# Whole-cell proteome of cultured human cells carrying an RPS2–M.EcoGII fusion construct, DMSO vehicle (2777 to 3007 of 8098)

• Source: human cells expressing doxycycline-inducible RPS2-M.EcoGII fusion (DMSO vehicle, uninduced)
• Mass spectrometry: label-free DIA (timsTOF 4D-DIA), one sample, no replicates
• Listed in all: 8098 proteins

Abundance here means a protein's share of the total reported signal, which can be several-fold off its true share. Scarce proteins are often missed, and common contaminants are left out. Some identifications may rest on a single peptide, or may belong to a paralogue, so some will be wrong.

| rank | gene | name | share (ppm) |
| --- | --- | --- | --- |
| 2777 | IQCB1 | IQ calmodulin-binding motif-containing protein 1 | 54 |
| 2778 | ABHD16A | Phosphatidylserine lipase ABHD16A | 54 |
| 2779 | FAM136A | Protein FAM136A | 54 |
| 2780 | ACYP1 | Acylphosphatase-1 | 54 |
| 2781 | GPATCH4 | G patch domain-containing protein 4 | 54 |
| 2782 | TAB1 | TGF-beta-activated kinase 1 and MAP3K7-binding protein 1 | 54 |
| 2783 | ANXA3 | Annexin A3 | 54 |
| 2784 | UPF3B | Regulator of nonsense transcripts 3B | 54 |
| 2785 | CWC27 | Spliceosome-associated protein CWC27 homolog | 54 |
| 2786 | TSEN54 | tRNA-splicing endonuclease subunit Sen54 | 54 |
| 2787 | NEK9 | Serine/threonine-protein kinase Nek9 | 54 |
| 2788 | SNX17 | Sorting nexin-17 | 54 |
| 2789 | CLCN7 | H(+)/Cl(-) exchange transporter 7 | 54 |
| 2790 | POLRMT | DNA-directed RNA polymerase, mitochondrial | 54 |
| 2791 | PPIC | Peptidyl-prolyl cis-trans isomerase C | 54 |
| 2792 | ALDOC | Fructose-bisphosphate aldolase C | 54 |
| 2793 | ECD | Protein ecdysoneless homolog | 54 |
| 2794 | SNF8 | Vacuolar-sorting protein SNF8 | 54 |
| 2795 | GUK1 | Guanylate kinase | 54 |
| 2796 | MRPS24 | Small ribosomal subunit protein uS3m | 54 |
| 2797 | PTK2 | Focal adhesion kinase 1 | 54 |
| 2798 | TIMM21 | Mitochondrial import inner membrane translocase subunit Tim21 | 53 |
| 2799 | NIBAN2 | Protein Niban 2 | 53 |
| 2800 | WDR74 | WD repeat-containing protein 74 | 53 |
| 2801 | YRDC | Threonylcarbamoyl-AMP synthase | 53 |
| 2802 | AHCTF1 | Protein ELYS | 53 |
| 2803 | MRPS5 | Small ribosomal subunit protein uS5m | 53 |
| 2804 | EXOC1 | Exocyst complex component 1 | 53 |
| 2805 | PBX2 | Pre-B-cell leukemia transcription factor 2 | 53 |
| 2806 | GET1 | Guided entry of tail-anchored proteins factor 1 | 53 |
| 2807 | TRAPPC2L | Trafficking protein particle complex subunit 2-like protein | 53 |
| 2808 | DTD1 | D-aminoacyl-tRNA deacylase 1 | 53 |
| 2809 | HARS2 | Histidine--tRNA ligase, mitochondrial | 53 |
| 2810 | BAG3 | BAG family molecular chaperone regulator 3 | 53 |
| 2811 | WFS1 | Wolframin | 53 |
| 2812 | ARMC8 | Armadillo repeat-containing protein 8 | 53 |
| 2813 | GSK3A/GSK3B | Glycogen synthase kinase-3 alpha | 53 |
| 2814 | SRSF4 | Serine/arginine-rich splicing factor 4 | 53 |
| 2815 | PREPL | Prolyl endopeptidase-like | 53 |
| 2816 | KIF13B | Kinesin-like protein KIF13B | 53 |
| 2817 | PAPSS2 | Bifunctional 3'-phosphoadenosine 5'-phosphosulfate synthase 2 | 53 |
| 2818 | DNMT3B | DNA (cytosine-5)-methyltransferase 3B | 53 |
| 2819 | STRN | Striatin | 53 |
| 2820 | DDI2 | Protein DDI1 homolog 2 | 53 |
| 2821 | PPCS | Phosphopantothenate--cysteine ligase | 53 |
| 2822 | RADX | RPA-related protein RADX | 53 |
| 2823 | HMCES | Abasic site processing protein HMCES | 53 |
| 2824 | PGM2L1 | Glucose 1,6-bisphosphate synthase | 53 |
| 2825 | NDC1 | Nucleoporin NDC1 | 53 |
| 2826 | CPT2 | Carnitine O-palmitoyltransferase 2, mitochondrial | 53 |
| 2827 | TRRAP | Transformation/transcription domain-associated protein | 53 |
| 2828 | CCDC9 | Coiled-coil domain-containing protein 9 | 53 |
| 2829 | MRPL35 | Large ribosomal subunit protein bL35m | 53 |
| 2830 | CENPV | Centromere protein V | 53 |
| 2831 | GTF2H2/GTF2H2C | General transcription factor IIH subunit 2 | 53 |
| 2832 | DIP2B | Disco-interacting protein 2 homolog B | 53 |
| 2833 | CDCA8 | Borealin | 52 |
| 2834 | CDH4/CDH2 | Cadherin-4 | 52 |
| 2835 | AGFG1 | Arf-GAP domain and FG repeat-containing protein 1 | 52 |
| 2836 | TBK1 | Serine/threonine-protein kinase TBK1 | 52 |
| 2837 | MACF1 | Microtubule-actin cross-linking factor 1, isoforms 1/2/3/4/5 | 52 |
| 2838 | ORC4 | Origin recognition complex subunit 4 | 52 |
| 2839 | CD55 | Complement decay-accelerating factor | 52 |
| 2840 | MAP7D3 | MAP7 domain-containing protein 3 | 52 |
| 2841 | RAD18 | E3 ubiquitin-protein ligase RAD18 | 52 |
| 2842 | SEC24B | Protein transport protein Sec24B | 52 |
| 2843 | BCKDHA | 2-oxoisovalerate dehydrogenase subunit alpha, mitochondrial | 52 |
| 2844 | RAP2B/RAP2C/RAP2A | Ras-related protein Rap-2b | 52 |
| 2845 | PIGU | GPI-anchor transamidase component PIGU | 52 |
| 2846 | GRN | Progranulin | 52 |
| 2847 | NMD3 | 60S ribosomal export protein NMD3 | 52 |
| 2848 | BAIAP2L1 | BAR/IMD domain-containing adapter protein 2-like 1 | 52 |
| 2849 | BAX | Apoptosis regulator BAX | 52 |
| 2850 | MAPRE3 | Microtubule-associated protein RP/EB family member 3 | 52 |
| 2851 | CCDC134 | Coiled-coil domain-containing protein 134 | 52 |
| 2852 | HAUS8 | HAUS augmin-like complex subunit 8 | 52 |
| 2853 | FAM133A/FAM133B | Protein FAM133A | 52 |
| 2854 | DUS3L | tRNA-dihydrouridine(47) synthase [NAD(P)(+)]-like | 52 |
| 2855 | YTHDC1 | YTH domain-containing protein 1 | 52 |
| 2856 | LENG8 | Leukocyte receptor cluster member 8 | 52 |
| 2857 | PITHD1 | PITH domain-containing protein 1 | 52 |
| 2858 | MYCBP2 | E3 ubiquitin-protein ligase MYCBP2 | 52 |
| 2859 | EXOC3 | Exocyst complex component 3 | 52 |
| 2860 | KLHL9 | Kelch-like protein 9 | 52 |
| 2861 | UBE2Z | Ubiquitin-conjugating enzyme E2 Z | 52 |
| 2862 | GABPA | GA-binding protein alpha chain | 52 |
| 2863 | SNUPN | Snurportin-1 | 51 |
| 2864 | CCDC137 | Coiled-coil domain-containing protein 137 | 51 |
| 2865 | SUZ12 | Polycomb protein SUZ12 | 51 |
| 2866 | MEN1 | Menin | 51 |
| 2867 | KGD4 | Alpha-ketoglutarate dehydrogenase component 4 | 51 |
| 2868 | TRIP10 | Cdc42-interacting protein 4 | 51 |
| 2869 | KIDINS220 | Kinase D-interacting substrate of 220 kDa | 51 |
| 2870 | MPHOSPH10 | U3 small nucleolar ribonucleoprotein protein MPP10 | 51 |
| 2871 | WDR45B | WD repeat domain phosphoinositide-interacting protein 3 | 51 |
| 2872 | POLR3B | DNA-directed RNA polymerase III subunit RPC2 | 51 |
| 2873 | NTMT1 | N-terminal Xaa-Pro-Lys N-methyltransferase 1 | 51 |
| 2874 | WLS | Protein wntless homolog | 51 |
| 2875 | FANCD2 | Fanconi anemia group D2 protein | 51 |
| 2876 | TRIM65 | E3 ubiquitin-protein ligase TRIM65 | 51 |
| 2877 | VPS33A | Vacuolar protein sorting-associated protein 33A | 51 |
| 2878 | ARL3 | ADP-ribosylation factor-like protein 3 | 51 |
| 2879 | CCDC51 | Mitochondrial potassium channel | 51 |
| 2880 | TPX2 | Targeting protein for Xklp2 | 51 |
| 2881 | ANKRD52 | Serine/threonine-protein phosphatase 6 regulatory ankyrin repeat subunit C | 51 |
| 2882 | FBRS | Probable fibrosin-1 | 51 |
| 2883 | CNN2 | Calponin-2 | 51 |
| 2884 | ROCK2 | Rho-associated protein kinase 2 | 51 |
| 2885 | NSUN4 | 5-cytosine rRNA methyltransferase NSUN4 | 51 |
| 2886 | RHOT2 | Mitochondrial Rho GTPase 2 | 51 |
| 2887 | NME7 | Nucleoside diphosphate kinase homolog 7 | 51 |
| 2888 | RBM6 | RNA-binding protein 6 | 51 |
| 2889 | ZMYM3 | Zinc finger MYM-type protein 3 | 51 |
| 2890 | ITSN1 | Intersectin-1 | 51 |
| 2891 | GATD3 | Glutamine amidotransferase-like class 1 domain-containing protein 3, mitochondrial | 51 |
| 2892 | ARHGEF1 | Rho guanine nucleotide exchange factor 1 | 51 |
| 2893 | RRP8 | Ribosomal RNA-processing protein 8 | 51 |
| 2894 | ARID1A | AT-rich interactive domain-containing protein 1A | 51 |
| 2895 | PPIH | Peptidyl-prolyl cis-trans isomerase H | 51 |
| 2896 | MTFR2 | Mitochondrial fission regulator 2 | 51 |
| 2897 | IPO11 | Importin-11 | 51 |
| 2898 | PFDN6 | Prefoldin subunit 6 | 51 |
| 2899 | TOMM5 | Mitochondrial import receptor subunit TOM5 homolog | 51 |
| 2900 | EPS15L1 | Epidermal growth factor receptor substrate 15-like 1 | 51 |
| 2901 | MED1 | Mediator of RNA polymerase II transcription subunit 1 | 51 |
| 2902 | SPEN | Msx2-interacting protein | 51 |
| 2903 | UBQLN4 | Ubiquilin-4 | 51 |
| 2904 | RAB10 | Ras-related protein Rab-10 | 51 |
| 2905 | GRK2/GRK3 | Beta-adrenergic receptor kinase 1 | 51 |
| 2906 | NDUFS4 | NADH dehydrogenase [ubiquinone] iron-sulfur protein 4, mitochondrial | 50 |
| 2907 | EIF2B3 | Translation initiation factor eIF2B subunit gamma | 50 |
| 2908 | PNKP | Bifunctional polynucleotide phosphatase/kinase | 50 |
| 2909 | MED18 | Mediator of RNA polymerase II transcription subunit 18 | 50 |
| 2910 | KCT2 | Keratinocyte-associated transmembrane protein 2 | 50 |
| 2911 | PPT2 | Lysosomal thioesterase PPT2 | 50 |
| 2912 | EXOC5 | Exocyst complex component 5 | 50 |
| 2913 | HMOX2 | Heme oxygenase 2 | 50 |
| 2914 | ITM2C | Integral membrane protein 2C | 50 |
| 2915 | KSR1/KSR2 | Kinase suppressor of Ras 1 | 50 |
| 2916 | SPAST | Spastin | 50 |
| 2917 | EPB41L3 | Band 4.1-like protein 3 | 50 |
| 2918 | AKT2 | RAC-beta serine/threonine-protein kinase | 50 |
| 2919 | P4HA1 | Prolyl 4-hydroxylase subunit alpha-1 | 50 |
| 2920 | SLC38A2 | Sodium-coupled neutral amino acid symporter 2 | 50 |
| 2921 | NDUFA7 | NADH dehydrogenase [ubiquinone] 1 alpha subcomplex subunit 7 | 50 |
| 2922 | C1QBP | Complement component 1 Q subcomponent-binding protein, mitochondrial | 50 |
| 2923 | SKIC3 | Superkiller complex protein 3 | 50 |
| 2924 | TMEM131L | Transmembrane protein 131-like | 50 |
| 2925 | MED23 | Mediator of RNA polymerase II transcription subunit 23 | 50 |
| 2926 | RRAGB/RRAGA | Ras-related GTP-binding protein B | 50 |
| 2927 | PPP2R1B | Serine/threonine-protein phosphatase 2A 65 kDa regulatory subunit A beta isoform | 50 |
| 2928 | DNAJC13 | DnaJ homolog subfamily C member 13 | 50 |
| 2929 | APIP | Methylthioribulose-1-phosphate dehydratase | 50 |
| 2930 | GNB1L | Guanine nucleotide-binding protein subunit beta-like protein 1 | 50 |
| 2931 | RARS2 | Probable arginine--tRNA ligase, mitochondrial | 50 |
| 2932 | MT-ATP8 | ATP synthase F(0) complex subunit 8 | 50 |
| 2933 | TAF9/TAF9B | Transcription initiation factor TFIID subunit 9 | 50 |
| 2934 | TUBGCP3 | Gamma-tubulin complex component 3 | 50 |
| 2935 | MAK16 | Protein MAK16 homolog | 50 |
| 2936 | MRPL20 | Large ribosomal subunit protein bL20m | 50 |
| 2937 | XPO6 | Exportin-6 | 50 |
| 2938 | DHX8 | ATP-dependent RNA helicase DHX8 | 50 |
| 2939 | LIMA1 | LIM domain and actin-binding protein 1 | 50 |
| 2940 | NDFIP1 | NEDD4 family-interacting protein 1 | 50 |
| 2941 | RABAC1 | Prenylated Rab acceptor protein 1 | 50 |
| 2942 | ATRAID | All-trans retinoic acid-induced differentiation factor | 50 |
| 2943 | PHRF1 | PHD and RING finger domain-containing protein 1 | 50 |
| 2944 | TRAPPC13 | Trafficking protein particle complex subunit 13 | 50 |
| 2945 | COG3 | Conserved oligomeric Golgi complex subunit 3 | 49 |
| 2946 | DDX59 | Probable ATP-dependent RNA helicase DDX59 | 49 |
| 2947 | ANKZF1 | tRNA endonuclease ANKZF1 | 49 |
| 2948 | DHX33 | ATP-dependent RNA helicase DHX33 | 49 |
| 2949 | LEO1 | RNA polymerase-associated protein LEO1 | 49 |
| 2950 | NUBP2 | Cytosolic Fe-S cluster assembly factor NUBP2 | 49 |
| 2951 | PGGT1B | Geranylgeranyl transferase type-1 subunit beta | 49 |
| 2952 | SLTM | SAFB-like transcription modulator | 49 |
| 2953 | BPHL | Serine hydrolase BPHL | 49 |
| 2954 | NDRG3 | Protein NDRG3 | 49 |
| 2955 | MTX1 | Metaxin-1 | 49 |
| 2956 | SUMF2 | Inactive C-alpha-formylglycine-generating enzyme 2 | 49 |
| 2957 | TOR3A | Torsin-3A | 49 |
| 2958 | AAR2 | Protein AAR2 homolog | 49 |
| 2959 | PTCD1 | Pentatricopeptide repeat-containing protein 1, mitochondrial | 49 |
| 2960 | CADM1 | Cell adhesion molecule 1 | 49 |
| 2961 | CERS1 | Ceramide synthase 1 | 49 |
| 2962 | POGLUT2 | Protein O-glucosyltransferase 2 | 49 |
| 2963 | PDPR | Pyruvate dehydrogenase phosphatase regulatory subunit, mitochondrial | 49 |
| 2964 | LYRM2 | LYR motif-containing protein 2 | 49 |
| 2965 | HEXIM2 | Protein HEXIM2 | 49 |
| 2966 | STK10 | Serine/threonine-protein kinase 10 | 49 |
| 2967 | USP22 | Ubiquitin carboxyl-terminal hydrolase 22 | 49 |
| 2968 | C9orf78 | Splicing factor C9orf78 | 49 |
| 2969 | NUMB | Protein numb homolog | 49 |
| 2970 | ERGIC2 | Endoplasmic reticulum-Golgi intermediate compartment protein 2 | 49 |
| 2971 | SETD1A | Histone-lysine N-methyltransferase SETD1A | 49 |
| 2972 | POLD3 | DNA polymerase delta subunit 3 | 49 |
| 2973 | MORF4L1 | Mortality factor 4-like protein 1 | 49 |
| 2974 | CIAO1 | Probable cytosolic iron-sulfur protein assembly protein CIAO1 | 49 |
| 2975 | TBC1D15 | TBC1 domain family member 15 | 49 |
| 2976 | ZNF324B/ZNF324 | Zinc finger protein 324B | 49 |
| 2977 | TAOK1 | Serine/threonine-protein kinase TAO1 | 49 |
| 2978 | RPUSD3 | Mitochondrial mRNA pseudouridine synthase RPUSD3 | 49 |
| 2979 | PHF3 | PHD finger protein 3 | 49 |
| 2980 | WIZ | Protein Wiz | 49 |
| 2981 | EFHD2 | EF-hand domain-containing protein D2 | 49 |
| 2982 | QRSL1 | Glutamyl-tRNA(Gln) amidotransferase subunit A, mitochondrial | 49 |
| 2983 | CHD1 | Chromodomain-helicase-DNA-binding protein 1 | 49 |
| 2984 | ORC3 | Origin recognition complex subunit 3 | 49 |
| 2985 | RNF7 | RING-box protein 2 | 49 |
| 2986 | ERI1 | 3'-5' exoribonuclease 1 | 49 |
| 2987 | FTSJ1 | tRNA (cytidine(32)/guanosine(34)-2'-O)-methyltransferase | 49 |
| 2988 | CYFIP2 | Cytoplasmic FMR1-interacting protein 2 | 49 |
| 2989 | PHF14 | PHD finger protein 14 | 49 |
| 2990 | TIMELESS | Protein timeless homolog | 49 |
| 2991 | KIN | DNA/RNA-binding protein KIN17 | 48 |
| 2992 | ENOPH1 | Enolase-phosphatase E1 | 48 |
| 2993 | TMT1B | Thiol S-methyltransferase TMT1B | 48 |
| 2994 | STAT3 | Signal transducer and activator of transcription 3 | 48 |
| 2995 | RAD51AP1 | RAD51-associated protein 1 | 48 |
| 2996 | PUM2 | Pumilio homolog 2 | 48 |
| 2997 | DICER1 | Endoribonuclease Dicer | 48 |
| 2998 | SLC44A1 | Choline transporter-like protein 1 | 48 |
| 2999 | COL6A1 | Collagen alpha-1(VI) chain | 48 |
| 3000 | GPX8 | Probable glutathione peroxidase 8 | 48 |
| 3001 | MRPL2 | Large ribosomal subunit protein uL2m | 48 |
| 3002 | ERG28 | Ergosterol biosynthetic protein 28 homolog | 48 |
| 3003 | ANKLE2 | Ankyrin repeat and LEM domain-containing protein 2 | 48 |
| 3004 | CDC16 | Cell division cycle protein 16 homolog | 48 |
| 3005 | ZFP36L1/ZFP36L2/ZFP36 | mRNA decay activator protein ZFP36L1 | 48 |
| 3006 | NSUN5/NSUN5P2 | 28S rRNA (cytosine-C(5))-methyltransferase | 48 |
| 3007 | IRGQ | Immunity-related GTPase family Q protein | 48 |